== Danio rerio postnb (Periostin) ==

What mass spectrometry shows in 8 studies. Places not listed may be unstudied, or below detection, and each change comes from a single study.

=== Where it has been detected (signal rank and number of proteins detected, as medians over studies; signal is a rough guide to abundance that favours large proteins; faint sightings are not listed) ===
• larval trunk  #160 of 5700 (1 study)
• larva  #79 of 1300 (1 study)
• eye  #300 of 1700 (2 studies, 69 to 520)
• atrium  #570 of 5300 (1 study)
• ventricle  #1100 of 5000 (1 study)
• PAC2 cells  #1900 of 6400 (1 study)
• gastrointestinal tract  #1200 of 1700 (1 study)

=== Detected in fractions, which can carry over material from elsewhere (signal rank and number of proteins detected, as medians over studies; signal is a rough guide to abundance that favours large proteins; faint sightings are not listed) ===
• heart ventricle, decellularized extracellular matrix  #55 of 360 (1 study)
• heart ventricle, half-decellularized extracellular matrix  #77 of 370 (1 study)

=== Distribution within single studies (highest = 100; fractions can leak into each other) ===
• fractions of heart ventricle: decellularized extracellular matrix 100, half-decellularized extracellular matrix 49

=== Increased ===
• day 14 (stationary phase) vs day 8 (exponential phase) [zebrafish PAC2 embryonic cell line cultured cells]: 2.2× (n=4)

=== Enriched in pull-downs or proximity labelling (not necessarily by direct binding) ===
• fully decellularized vs native whole ventricles [ventricles of adult zebrafish hearts]: quantified only in fully decellularized (n=3)
• half-decellularized vs native whole ventricles [ventricles of adult zebrafish hearts]: quantified only in half decellularized (n=3)